## HUA2 (Protein HUA2) in Saccharomyces cerevisiae

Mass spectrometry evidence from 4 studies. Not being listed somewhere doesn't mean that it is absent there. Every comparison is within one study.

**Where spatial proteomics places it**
- cytosol: yeast cells

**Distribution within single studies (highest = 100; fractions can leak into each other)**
- fractions of cultured cells: 24,000 g pellet 100, 78,000 g pellet 63, 12,000 g pellet 63, 6,000 g pellet 27, down to 1,000 g pellet 7

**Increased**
- wild-type Saccharomyces cerevisiae cells grown in SCD medium | tunicamycin (4 h) vs untreated | 1.6x (n=4)
- Saccharomyces cerevisiae chemostat cultures at dilution rate 0.2 per hour | nitrogen limitation (C/N 50) vs carbon limitation | 1.5x (n=2)

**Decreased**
- chromatin fraction of alpha-factor G1-arrested Saccharomyces cerevisiae cells | Zeocin vs untreated, in wild-type cells | 1.4x (n=3)